# Uncharacterized protein (ECHDC3) in Cavia porcellus

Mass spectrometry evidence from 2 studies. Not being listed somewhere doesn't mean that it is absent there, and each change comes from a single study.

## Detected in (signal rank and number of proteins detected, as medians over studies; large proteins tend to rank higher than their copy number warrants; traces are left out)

- retina	rank 1900 of 6600 (1 study)
- choroid	rank 2100 of 6700 (1 study)
- sclera	rank 2700 of 6100 (1 study)

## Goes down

- aortic constriction plus isoproterenol heart failure vs sham control, in left ventricle free wall of guinea pig hearts: 1.4x (n=4)